== Trip4 (Activating signal cointegrator 1), Mus musculus ==

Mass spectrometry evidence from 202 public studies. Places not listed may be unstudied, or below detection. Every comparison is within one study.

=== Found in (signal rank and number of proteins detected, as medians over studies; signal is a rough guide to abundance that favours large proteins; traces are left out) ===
Paneth cells: no. 1000 of 4600 (1 study)
Paneth cells (Mus musculus with Salmonella enterica): no. 1100 of 4600 (1 study)
intestinal crypts: no. 1200 of 4100 (1 study)
iKras PDAC cells: no. 1500 of 5100 (1 study)
pancreatic epithelial cells: no. 1900 of 5400 (1 study)
B cells: no. 2300 of 7500 (1 study)
MIN6 cells: no. 2500 of 8300 (1 study)
T-cell blasts: no. 2000 of 4100 (1 study)
bone marrow inflammatory monocytes: no. 2600 of 6700 (1 study)
reticulocytes: no. 1600 of 2500 (1 study)
macrophages: no. 2400 of 5500 (2 studies, 1500 to 3300)
blood myeloid cells: no. 2500 of 6000 (1 study)
thymus: no. 3000 of 8000 (1 study)
fibroblasts: no. 3000 of 7900 (1 study)
quadriceps muscle: no. 2200 of 4000 (1 study)
colon epithelial cells: no. 3000 of 7300 (2 studies, 2600 to 3300)
MII oocytes: no. 2600 of 5200 (2 studies)
pancreatic islets: no. 3000 of 7200 (4 studies, 2800 to 3300)
MH22a cells: no. 3000 of 6300 (1 study)
muscle stem cells: no. 3100 of 6900 (1 study)
spinal cord neural stem cells: no. 2800 of 5400 (1 study)
Th17 cells: no. 3000 of 6000 (1 study)
hepatocytes: no. 3400 of 7700 (2 studies, 2600 to 4200)
immortalized bone marrow-derived macrophages: no. 2500 of 4200 (4 studies, 1300 to 3800)
cortical astrocytes: no. 3100 of 6500 (1 study)
late 1-cell embryo: no. 2800 of 5200 (2 studies, 2400 to 3200)
mast cells: no. 3200 of 6600 (1 study)
cancer-associated fibroblasts: no. 2900 of 5500 (1 study)
Hoxb8-derived macrophages: no. 2900 of 5100 (2 studies, 2500 to 3200)
ML-1 cells: no. 3400 of 7000 (1 study)
liver: no. 3100 of 5800 (45 studies, middle half 2800 to 3500)
skin fibroblasts: no. 3000 of 5400 (1 study)
activated splenocytes: no. 2900 of 5000 (1 study)
spermatocytes: no. 3500 of 7000 (1 study)
kidney: no. 3600 of 7500 (4 studies, 2500 to 5100)
Th2 cells: no. 3600 of 7200 (2 studies, 3200 to 3900)
pericytes: no. 3000 of 5000 (1 study)
lymph node T cells: no. 3600 of 7000 (1 study)
C2C12 cells: no. 3600 of 7200 (1 study)
kidney glomerulus: no. 4000 of 8800 (1 study)
round spermatids: no. 3400 of 6100 (2 studies, 3000 to 3700)
lung fibroblasts: no. 3700 of 7100 (1 study)
B16-F10 cells: no. 3800 of 7400 (1 study)
colon epithelium (Mus musculus with Citrobacter rodentium): no. 3500 of 6300 (1 study)
embryonic stem cells: no. 3500 of 6400 (9 studies, middle half 3100 to 4300)
E0771 cells: no. 3400 of 6000 (1 study)
γδT17 cells: no. 3500 of 6100 (1 study)
embryonic fibroblasts: no. 3700 of 6900 (11 studies, middle half 3100 to 4000)
CGR8 cells: no. 3500 of 6000 (1 study)
Ba/F3 cells: no. 3300 of 5300 (2 studies, 3200 to 3400)
activated CD4+ T cells: no. 3200 of 4800 (1 study)
RAW264.7 cells: no. 3600 of 6200 (1 study)
lung: no. 3600 of 6300 (2 studies, 3200 to 4100)
CD4+ T cells: no. 3900 of 7100 (6 studies, 69 to 4800)
BV-2 cells: no. 4000 of 7100 (2 studies, 3900 to 4000)
small intestine: no. 3400 of 5200 (1 study)
pancreas: no. 4000 of 7400 (2 studies, 3800 to 4300)
tenocytes: no. 3700 of 6200 (1 study)
CD8+ T cells: no. 4100 of 7400 (6 studies, 3000 to 4600)
podocytes: no. 4100 of 7400 (1 study)
mIMCD-3 cells: no. 3400 of 5100 (2 studies, 3100 to 3700)
brain: no. 4400 of 8600 (4 studies, 2600 to 5400)
hepatoma cells: no. 4400 of 8600 (1 study)
bone marrow-derived macrophages: no. 3800 of 6300 (5 studies, 1600 to 4000)
T cells: no. 4000 of 6800 (2 studies, 3800 to 4200)
striatum: no. 4300 of 7800 (3 studies, 4200 to 4600)
AML cells: no. 3800 of 5600 (1 study)
cultured microglia: no. 4200 of 7000 (1 study)
spermatogonia: no. 4300 of 7300 (1 study)
colon: no. 4800 of 8800 (3 studies, 2800 to 5000)
NSC-34 cells: no. 4100 of 6300 (1 study)
glomerulus: no. 4400 of 7400 (2 studies, 4300 to 4600)
testis: no. 4800 of 8400 (3 studies, 4000 to 5800)
Neuro-2a cells: no. 4400 of 7200 (2 studies, 3900 to 5000)
spinal cord stem cell cultures: no. 4600 of 7700 (1 study)
spleen: no. 4700 of 8100 (5 studies, 2500 to 5100)
cytotoxic T cells: no. 4100 of 6000 (1 study)
thalamus: no. 5000 of 8800 (1 study)
pancreatic cancer cells: no. 4500 of 7100 (1 study)
IMG microglial cells: no. 4700 of 7800 (2 studies, 4400 to 5000)
blood progenitor cells: no. 4900 of 8300 (1 study)
mini-oocytes: no. 4200 of 6000 (1 study)
N9 microglia: no. 4300 of 6300 (1 study)
cerebral cortex: no. 4700 of 7500 (2 studies, 4100 to 5200)
somites: no. 4700 of 7500 (1 study)
liver sinusoidal endothelial cells: no. 4400 of 6500 (1 study)
NIH-3T3 cells: no. 4500 of 6800 (3 studies, 590 to 4600)
neuroblastoma tumor: no. 5000 of 8200 (2 studies, 4000 to 6000)
hippocampus: no. 4700 of 7300 (4 studies, 3600 to 5100)
subcutaneous adipose tissue: no. 5200 of 8700 (1 study)
visceral adipose tissue: no. 5200 of 8700 (1 study)
activated B cells: no. 4900 of 7800 (2 studies, 4700 to 5100)
anterior presomitic mesoderm: no. 4800 of 7500 (1 study)
embryo head: no. 4800 of 7400 (1 study)
posterior presomitic mesoderm: no. 4900 of 7400 (1 study)
pluripotent stem cells: no. 4800 of 7000 (1 study)
cortical neurons: no. 5400 of 8600 (1 study)
ovary: no. 5300 of 7900 (1 study)
glomeruli: no. 6200 of 9700 (1 study)
primary neurons: no. 6100 of 9200 (1 study)

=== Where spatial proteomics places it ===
cytoplasm: liver

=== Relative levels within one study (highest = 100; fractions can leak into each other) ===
BV-2 cells 100, cultured microglia 59, microglia 27
liver 100, kidney 61, brain 49

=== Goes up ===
LPS + IL-4 stimulation vs naive [primary B cells from mouse lymph nodes, activated in culture]: 2.9× (n=3)
activated vs naive [primary B cells from mouse lymph nodes]: 1.6× (n=3)
anti-CD40 + IL-4 (40 h) vs naive [B cells purified from lymph nodes of adult C57BL/6 mice]: 2.5× (n=3)
anti-IgM + anti-CD40 + IL-4 (40 h) vs naive [B cells purified from lymph nodes of adult C57BL/6 mice]: 2.4× (n=3)
anti-IgM + IL-4 (40 h) vs naive [B cells purified from lymph nodes of adult C57BL/6 mice]: 2.7× (n=3)
Compound 27 Elovl1 inhibitor (7 days) vs vehicle [membrane fraction of bone marrow cells from INR leukemic mice co-cultured with bone marrow endothelial cells]: 2× (n=3)
DSS colitis day 10 vs healthy [decellularized extracellular matrix of colon from mice]: 2.2× (n=5)
DSS colitis day 80 vs healthy [decellularized extracellular matrix of colon from mice]: 1.9× (n=5)
Pam3CSK4 priming then transfected Kdo2-lipid A vs untreated [immortalized bone-marrow-derived macrophages from mice]: 2.7× (n=3)
Foxn1 overexpression vs GFP control, both in normoxia [cultured mouse keratinocytes co-cultured with dermal fibroblasts]: 1.6×
ethanol vs untreated, in Bbs4 knockout cells [mouse kidney medullary (KM) cells]: quantified only in Bbs4 KO EtOH (n=3)
IL-4 and IL-33 vs untreated [cultured primary mouse mast cells]: 1.5× (n=4)
APP NL-G-F knock-in vs wild type, 12 months old [CD11b-positive microglia isolated from cerebrum of mice]: 1.9× (n=3)
CpG vs mock [MutuDC dendritic cell line from mouse]: 2.1× (n=3)

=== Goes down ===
4 weeks vs 1 week of age [brain of C57BL/6J mice]: 1.9× (n=9)
heat stress vs control [mouse RAW264.7 macrophage cells]: 1.5× (n=3)

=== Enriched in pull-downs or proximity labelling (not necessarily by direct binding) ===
astrocyte TurboID pull-down vs tdTomato control pull-down, both LPS-injected [streptavidin pull-downs of biotinylated proteins from cortex of adult mice with astrocyte-specific AAV expression]: quantified only in TurboID LPS (n=3)
TRIB3-tGFP pull-down vs tGFP alone [TurboGFP-Trap pull-downs from mouse IBA brown pre-adipocyte cells with doxycycline-inducible tGFP constructs]: 2.3× (n=3)
5' triphosphate ssRNA vs 5' hydroxyl ssRNA [nucleic acid affinity pull-downs from lysates of mouse RAW 264.7 macrophages]: quantified only in ssRNA-PPP (n=4)

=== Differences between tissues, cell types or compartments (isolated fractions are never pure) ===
kidney vs liver, ZT4 [Mus musculus nuclear extract]: 2.2× lower (n=3)
kidney vs liver, ZT7 [Mus musculus nuclear extract]: 2.4× lower (n=3)
kidney vs liver, ZT10 [Mus musculus nuclear extract]: 2.4× lower (n=3)
liver vs brain [Mus musculus]: 2× higher (n=2)
lung vs liver, ZT7 [Mus musculus nuclear extract]: 4.4× lower (n=3)
lung vs liver, ZT10 [Mus musculus nuclear extract]: 3.7× lower (n=3)
TIS vs parental cell lysate [Mus musculus T-cell blasts]: 1.9× higher (n=3)
exosomes vs parental cell lysate [Mus musculus T-cell blasts]: 21× lower (n=3)
exosomes vs parental cell lysate [Mus musculus T-cell blasts]: 2.1× higher (n=3)

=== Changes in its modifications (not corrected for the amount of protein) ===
S276 phosphorylation (Q9QXN3): TrkC D240A;D242A knock-in vs wild type [cortex of 4-6 week-old mice]: 1.6× higher (n=4)